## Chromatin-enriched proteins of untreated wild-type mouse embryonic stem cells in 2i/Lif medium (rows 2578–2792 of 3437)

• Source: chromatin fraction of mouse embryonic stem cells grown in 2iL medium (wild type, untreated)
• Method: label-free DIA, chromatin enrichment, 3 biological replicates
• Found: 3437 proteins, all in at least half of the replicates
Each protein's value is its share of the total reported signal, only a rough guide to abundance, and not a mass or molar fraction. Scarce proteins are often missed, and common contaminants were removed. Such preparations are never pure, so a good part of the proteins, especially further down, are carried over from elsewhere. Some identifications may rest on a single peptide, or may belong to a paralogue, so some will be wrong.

• Rps24 [10 ppm, seen in 2 of 3, annotated in: cytoplasm and nucleus]
• Cat [10 ppm, annotated in: peroxisome]
• Acot8 [10 ppm, seen in 2 of 3, annotated in: peroxisome]
• Prr11 [10 ppm, annotated in: cytoplasm]
• Tm9sf3 [10 ppm, seen in 2 of 3, annotated in: membrane]
• Sh3bp4 [9.9 ppm, seen in 2 of 3, annotated in: membrane and clathrin-coated pit]
• Xpo4 [9.9 ppm, seen in 2 of 3, annotated in: cytoplasm and nucleus]
• Pdlim7 [9.9 ppm, annotated in: cytoplasm and cytoskeleton]
• Ckmt1 [9.9 ppm, seen in 2 of 3, annotated in: mitochondrion]
• Ess2 [9.9 ppm, annotated in: nucleus]
• Zcchc8 [9.9 ppm, annotated in: nucleus and nucleoplasm]
• Srprb [9.8 ppm, annotated in: endoplasmic reticulum]
• Znf574 [9.8 ppm, seen in 2 of 3, annotated in: nucleus]
• Nmral1 [9.8 ppm, annotated in: cytoplasm and perinuclear region]
• Mtr [9.8 ppm, seen in 2 of 3, annotated in: cytoplasm]
• Srebf2 [9.8 ppm, seen in 2 of 3, annotated in: endoplasmic reticulum and Golgi]
• Haus4 [9.8 ppm, seen in 2 of 3, annotated in: cytoplasm and cytoskeleton]
• Atp6v0d1 [9.8 ppm, annotated in: membrane and lysosome]
• Ube3c [9.8 ppm, seen in 2 of 3]
• Raf1 [9.8 ppm, seen in 2 of 3, annotated in: cytoplasm and cell membrane]
• Psmb1 [9.8 ppm, annotated in: cytoplasm and nucleus]
• Use1 [9.8 ppm, seen in 2 of 3, annotated in: endoplasmic reticulum]
• Clk4 [9.8 ppm, annotated in: nucleus]
• Ccdc160 [9.8 ppm]
• Rpap1 [9.8 ppm, seen in 2 of 3, annotated in: nucleus]
• Luc7l2 [9.8 ppm, annotated in: nucleus and nucleoplasm]
• Uba1y [9.7 ppm, seen in 2 of 3]
• Eri1 [9.7 ppm, annotated in: cytoplasm and nucleus]
• Psmb3 [9.7 ppm, annotated in: cytoplasm and nucleus]
• Mbd2 [9.7 ppm, annotated in: nucleus and chromosome]
• Ercc4 [9.7 ppm, annotated in: nucleus and chromosome]
• Setdb2 [9.7 ppm, annotated in: nucleus and chromosome]
• Cdc34 [9.7 ppm, annotated in: cytoplasm and nucleus]
• Ubn2 [9.7 ppm]
• Cdipt [9.7 ppm, annotated in: endoplasmic reticulum and cell membrane]
• Taf5l [9.7 ppm, annotated in: nucleus]
• Uqcrc2 [9.7 ppm, seen in 2 of 3, annotated in: mitochondrion]
• N4bp2 [9.7 ppm, seen in 2 of 3]
• Mif [9.7 ppm, annotated in: secreted and cytoplasm]
• Pdf [9.7 ppm, seen in 2 of 3, annotated in: mitochondrion]
• Depdc7 [9.6 ppm]
• Pdcd2 [9.6 ppm, annotated in: nucleus]
• Rev1 [9.6 ppm, seen in 2 of 3, annotated in: nucleus]
• Acp1 [9.6 ppm, seen in 2 of 3, annotated in: cytoplasm]
• Gpx1 [9.6 ppm, annotated in: cytoplasm and mitochondrion]
• Pgd [9.6 ppm, annotated in: cytoplasm]
• Zglp1 [9.6 ppm, seen in 2 of 3, annotated in: nucleus]
• Tyw1 [9.6 ppm, seen in 2 of 3]
• Pdia4 [9.6 ppm, seen in 2 of 3, annotated in: endoplasmic reticulum and melanosome]
• Rab23 [9.6 ppm, annotated in: cell membrane and cytoplasm]
• Dna2 [9.5 ppm, seen in 2 of 3, annotated in: nucleus and mitochondrion]
• Prune1 [9.5 ppm, seen in 2 of 3, annotated in: cytoplasm and nucleus]
• Tgm2 [9.5 ppm, annotated in: cytoplasm and cytosol]
• Stmn1/Stmn2 [9.5 ppm, annotated in: cytoplasm and cytoskeleton]
• Jak3 [9.5 ppm, seen in 2 of 3, annotated in: endomembrane system and cytoplasm]
• Rbm12 [9.5 ppm, seen in 2 of 3, annotated in: nucleus]
• Ccnb2 [9.5 ppm, seen in 2 of 3]
• Sqstm1 [9.5 ppm, annotated in: cytoplasmic vesicle and autophagosome]
• Cops7a [9.5 ppm, annotated in: cytoplasm and nucleus]
• Eif3l [9.5 ppm, annotated in: cytoplasm]
• Tma16 [9.5 ppm, annotated in: nucleus]
• Zfp644 [9.5 ppm]
• Nubp2 [9.5 ppm, seen in 2 of 3, annotated in: nucleus and cytoplasm]
• Haus3 [9.5 ppm, annotated in: cytoplasm and cytoskeleton]
• Arfgap2 [9.4 ppm, annotated in: cytoplasm and Golgi]
• Nav1 [9.4 ppm, seen in 2 of 3, annotated in: cytoplasm and cytoskeleton]
• Abr [9.4 ppm, annotated in: cell projection and dendritic spine]
• Zfp617 [9.4 ppm]
• Btbd10 [9.3 ppm, seen in 2 of 3, annotated in: nucleus and cytoplasm]
• Srek1 [9.3 ppm, seen in 2 of 3, annotated in: nucleus]
• Casz1 [9.3 ppm, annotated in: nucleus]
• Rnpep [9.3 ppm, seen in 2 of 3, annotated in: secreted]
• Ydjc [9.3 ppm]
• Bcat1 [9.3 ppm, annotated in: cytoplasm]
• Cdk5rap3 [9.3 ppm, seen in 2 of 3, annotated in: endoplasmic reticulum and cytoplasm]
• Acsl3 [9.3 ppm, seen in 2 of 3, annotated in: mitochondrion and peroxisome]
• Zscan4f [9.3 ppm, annotated in: nucleus and chromosome]
• Actr1a/Actr1b [9.2 ppm, annotated in: cytoplasm and cytoskeleton]
• Ago1 [9.2 ppm, annotated in: cytoplasm and p-body]
• Fbrs [9.2 ppm, seen in 2 of 3]
• Actr5 [9.2 ppm, seen in 2 of 3, annotated in: nucleus]
• Rps6ka1 [9.2 ppm, annotated in: nucleus and cytoplasm]
• Hunk [9.2 ppm, seen in 2 of 3]
• Stub1 [9.2 ppm, annotated in: cytoplasm and nucleus]
• Cep70 [9.2 ppm, seen in 2 of 3, annotated in: cytoplasm and cytoskeleton]
• Gtf2e1 [9.2 ppm, seen in 2 of 3, annotated in: nucleus]
• Agpat5 [9.2 ppm, seen in 2 of 3, annotated in: endoplasmic reticulum and nucleus]
• E2f4 [9.1 ppm, annotated in: nucleus]
• Psmd6 [9.1 ppm]
• Keap1 [9.1 ppm, annotated in: cytoplasm and nucleus]
• Nup210 [9.1 ppm, annotated in: nucleus and nuclear pore complex]
• Klf13 [9.1 ppm, annotated in: nucleus]
• Katna1 [9.1 ppm, annotated in: cytoplasm and midbody]
• Mrps7 [9.1 ppm, annotated in: mitochondrion]
• Rtf1 [9.1 ppm, annotated in: nucleus and nucleoplasm]
• Lrch1 [9.1 ppm, annotated in: cytoplasm]
• Rac3/Rac1/Rac2 [9 ppm, annotated in: cytoplasm and endomembrane system]
• Pola2 [9 ppm, annotated in: nucleus]
• Nsdhl [9 ppm, seen in 2 of 3, annotated in: endoplasmic reticulum and lipid droplet]
• Grk6 [9 ppm, annotated in: membrane]
• Usp15 [9 ppm, annotated in: cytoplasm and nucleus]
• Cetn3 [9 ppm, annotated in: cytoplasm and cytoskeleton]
• Chd3 [9 ppm]
• Rhpn2 [9 ppm, seen in 2 of 3, annotated in: cytoplasm and perinuclear region]
• Hspa2 [9 ppm, seen in 2 of 3, annotated in: cytoplasm and cytoskeleton]
• Pold3 [9 ppm, seen in 2 of 3, annotated in: cytoplasm and nucleus]
• Ifrd2 [9 ppm]
• Rab33b [9 ppm, seen in 2 of 3, annotated in: Golgi and preautophagosomal structure membrane]
• Acot9 [8.9 ppm, seen in 2 of 3, annotated in: mitochondrion]
• Kif11 [8.9 ppm, annotated in: cytoplasm and cytoskeleton]
• Smtn [8.9 ppm, annotated in: cytoplasm and cytoskeleton]
• Cops4 [8.9 ppm, annotated in: cytoplasm and nucleus]
• Zbtb26 [8.9 ppm]
• Erf [8.9 ppm, seen in 2 of 3, annotated in: nucleus]
• Fance [8.8 ppm, seen in 2 of 3]
• Psmb4 [8.8 ppm, annotated in: cytoplasm and nucleus]
• Bag3 [8.8 ppm, annotated in: nucleus and cytoplasm]
• Pax8 [8.8 ppm, seen in 2 of 3, annotated in: nucleus]
• Tspyl1 [8.8 ppm, seen in 2 of 3, annotated in: nucleus and nucleolus]
• Mtfr1 [8.8 ppm, annotated in: mitochondrion]
• Tpm4 [8.8 ppm, seen in 2 of 3, annotated in: cytoplasm and cytoskeleton]
• Poc5 [8.8 ppm, annotated in: cytoplasm and cytoskeleton]
• Pdap1 [8.8 ppm]
• Map7 [8.8 ppm, seen in 2 of 3, annotated in: cytoplasm and perinuclear region]
• Sufu [8.8 ppm, annotated in: cytoplasm and nucleus]
• Plekha6 [8.8 ppm]
• Gcat [8.8 ppm, seen in 2 of 3, annotated in: mitochondrion and nucleus]
• Cmtr1 [8.8 ppm, annotated in: nucleus]
• Arnt [8.7 ppm, seen in 2 of 3, annotated in: nucleus]
• Erich1 [8.7 ppm]
• Wwc1 [8.7 ppm, seen in 2 of 3, annotated in: cytoplasm and perinuclear region]
• Shmt1 [8.7 ppm, seen in 2 of 3, annotated in: cytoplasm]
• Arih2 [8.7 ppm, annotated in: nucleus and cytoplasm]
• Zfp958 [8.7 ppm, seen in 2 of 3]
• Tbl2 [8.7 ppm]
• Iars2 [8.7 ppm, seen in 2 of 3, annotated in: mitochondrion]
• Prkra [8.7 ppm, annotated in: cytoplasm and perinuclear region]
• Ccdc22 [8.7 ppm, seen in 2 of 3, annotated in: endosome and cytoplasm]
• Zeb1 [8.6 ppm, annotated in: nucleus]
• Cog7 [8.6 ppm, annotated in: Golgi]
• Sptbn2 [8.6 ppm]
• Nrde2 [8.6 ppm, annotated in: nucleus and nucleolus]
• Septin2 [8.6 ppm, annotated in: cytoplasm and cytoskeleton]
• N4bp2l2 [8.6 ppm]
• Camsap3 [8.6 ppm, annotated in: cytoplasm and cytoskeleton]
• Pum2 [8.6 ppm, annotated in: cytoplasm and cytoplasmic granule]
• Mtmr7 [8.6 ppm, annotated in: cytoplasm and endomembrane system]
• Htatsf1 [8.5 ppm, seen in 2 of 3, annotated in: nucleus and chromosome]
• Osbpl9 [8.5 ppm, annotated in: late endosome membrane and Golgi]
• Them6 [8.5 ppm, seen in 2 of 3, annotated in: secreted]
• Supv3l1 [8.5 ppm, seen in 2 of 3, annotated in: nucleus and mitochondrion]
• Clpx [8.5 ppm, seen in 2 of 3, annotated in: mitochondrion]
• Aven [8.5 ppm, seen in 2 of 3, annotated in: endomembrane system]
• Elf1 [8.5 ppm, annotated in: nucleus]
• Zfp839 [8.5 ppm, seen in 2 of 3]
• Ssh1 [8.5 ppm, annotated in: cytoplasm and cytoskeleton]
• Dclk2 [8.5 ppm, seen in 2 of 3, annotated in: cytoplasm and cytoskeleton]
• Nfatc2ip [8.4 ppm, seen in 2 of 3, annotated in: nucleus and cytoplasm]
• Tatdn2 [8.4 ppm]
• Pex10 [8.4 ppm, seen in 2 of 3, annotated in: peroxisome]
• Helb [8.4 ppm, seen in 2 of 3, annotated in: nucleus and cytoplasm]
• Nfx1 [8.4 ppm, annotated in: nucleus]
• Rab5c [8.4 ppm, seen in 2 of 3, annotated in: cell membrane and early endosome membrane]
• Pcgf1 [8.4 ppm, seen in 2 of 3, annotated in: nucleus]
• Usp16 [8.4 ppm, annotated in: nucleus and cytoplasm]
• Rars2 [8.4 ppm, seen in 2 of 3, annotated in: mitochondrion]
• Cc2d1a [8.4 ppm, annotated in: cytoplasm and nucleus]
• Agps [8.4 ppm, seen in 2 of 3, annotated in: peroxisome]
• Kif3a [8.4 ppm, seen in 2 of 3, annotated in: cytoplasm and cytoskeleton]
• Tsr1 [8.4 ppm, annotated in: nucleus and nucleolus]
• Ogg1 [8.4 ppm, seen in 2 of 3, annotated in: nucleus and nucleoplasm]
• Zbed4 [8.3 ppm, annotated in: cytoplasm and nucleus]
• Hsd17b11 [8.3 ppm, seen in 2 of 3, annotated in: endoplasmic reticulum and lipid droplet]
• Vapb [8.3 ppm, seen in 2 of 3, annotated in: endoplasmic reticulum]
• Ddx11 [8.3 ppm, seen in 2 of 3, annotated in: nucleus and nucleolus]
• Pprc1 [8.3 ppm, annotated in: nucleus]
• Clk2 [8.3 ppm, annotated in: nucleus]
• Cps1 [8.3 ppm, seen in 2 of 3, annotated in: mitochondrion and nucleus]
• Mtap [8.3 ppm, seen in 2 of 3, annotated in: cytoplasm and nucleus]
• Endog [8.3 ppm, seen in 2 of 3, annotated in: mitochondrion]
• Ap2a2 [8.3 ppm, annotated in: cell membrane and membrane]
• Bst2 [8.2 ppm, annotated in: Golgi and cell membrane]
• Rbbp8 [8.2 ppm, annotated in: nucleus and chromosome]
• Nodal [8.2 ppm, annotated in: secreted]
• Ehd1 [8.2 ppm, annotated in: recycling endosome membrane and early endosome membrane]
• Wrap53 [8.2 ppm, annotated in: nucleus and cajal body]
• Tlk2 [8.2 ppm, seen in 2 of 3, annotated in: nucleus and nucleoplasm]
• Taf3 [8.2 ppm, seen in 2 of 3, annotated in: nucleus]
• Sde2 [8.1 ppm, seen in 2 of 3, annotated in: nucleus and cytoplasm]
• Ncoa3 [8.1 ppm, seen in 2 of 3, annotated in: cytoplasm and nucleus]
• Slc4a1ap [8.1 ppm]
• Vcl [8.1 ppm, annotated in: cell membrane and cell junction]
• Ppm1g [8.1 ppm, annotated in: nucleus and membrane]
• Nnt [8.1 ppm, seen in 2 of 3, annotated in: mitochondrion]
• Cdk17 [8.1 ppm]
• Dctn4 [8.1 ppm, annotated in: cytoplasm and cytoskeleton]
• Eif3h [8.1 ppm, seen in 2 of 3, annotated in: cytoplasm]
• Sucla2 [8.1 ppm, seen in 2 of 3, annotated in: mitochondrion]
• Cep76 [8.1 ppm, annotated in: cytoplasm and cytoskeleton]
• Zfp809 [8 ppm, annotated in: nucleus]
• Top3b [8 ppm]
• Mxi1 [8 ppm, annotated in: nucleus]
• Ncor2 [8 ppm, seen in 2 of 3, annotated in: nucleus]
• Golgb1 [8 ppm]
• Rad51 [8 ppm, annotated in: nucleus and cytoplasm]
• Cenpe [8 ppm, seen in 2 of 3, annotated in: cytoplasm and cytoskeleton]
• Eml4 [8 ppm, annotated in: cytoplasm and cytoskeleton]
• Sdhb [8 ppm, seen in 2 of 3, annotated in: mitochondrion]
• Spg11 [8 ppm, seen in 2 of 3, annotated in: cytoplasm and cytosol]
• Plod3 [8 ppm, annotated in: rough endoplasmic reticulum and endoplasmic reticulum]
• Twf1 [8 ppm, annotated in: cytoplasm and cytoskeleton]
• Aopep [8 ppm, seen in 2 of 3, annotated in: nucleus and nucleolus]
• Taf6l [8 ppm, seen in 2 of 3, annotated in: nucleus]
• Sec11a [8 ppm, annotated in: endoplasmic reticulum]
• Naf1 [7.9 ppm, annotated in: cytoplasm and nucleus]